**Alpha-2-macroglobulin (G1TR31), Oryctolagus cuniculus**

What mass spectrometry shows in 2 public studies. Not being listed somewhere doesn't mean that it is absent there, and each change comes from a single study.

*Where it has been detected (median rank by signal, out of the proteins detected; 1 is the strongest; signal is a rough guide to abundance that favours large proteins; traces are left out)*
  liver	no. 530 of 1100 (1 study)
  liver (Oryctolagus cuniculus with Rabbit haemorrhagic disease virus)	no. 570 of 1200 (1 study)

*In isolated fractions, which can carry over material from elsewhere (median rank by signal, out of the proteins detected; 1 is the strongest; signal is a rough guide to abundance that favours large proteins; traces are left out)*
  blood serum, depleted of abundant proteins (Oryctolagus cuniculus with Schistosoma japonicum)	no. 26 of 280 (1 study)
  blood serum, depleted of abundant proteins	no. 27 of 310 (1 study)